FI15274p1 (CG8446-RE) in Drosophila melanogaster

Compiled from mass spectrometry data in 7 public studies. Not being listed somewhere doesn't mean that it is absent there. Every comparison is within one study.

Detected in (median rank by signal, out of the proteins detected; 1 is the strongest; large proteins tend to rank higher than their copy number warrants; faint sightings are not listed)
- whole body; rank 1300 of 4300 (2 studies, 800 to 1800)
- female reproductive tract; rank 1000 of 1700 (1 study)
- prepupa; rank 2200 of 6900 (1 study)
- head; rank 1900 of 5100 (2 studies, 880 to 2900)
- larva; rank 2000 of 5000 (1 study)

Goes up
- POLγ exonuclease-deficient mtDNA mutator vs tamas wild-type control [fat body of third instar Drosophila melanogaster larvae]: 1.9x (n=4)

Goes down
- salm knockdown vs wild type [indirect flight muscles of adult Drosophila melanogaster]: 1.8x (n=2)

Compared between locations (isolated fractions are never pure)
- jump muscle vs flight muscle [Drosophila melanogaster]: 5x lower (n=2)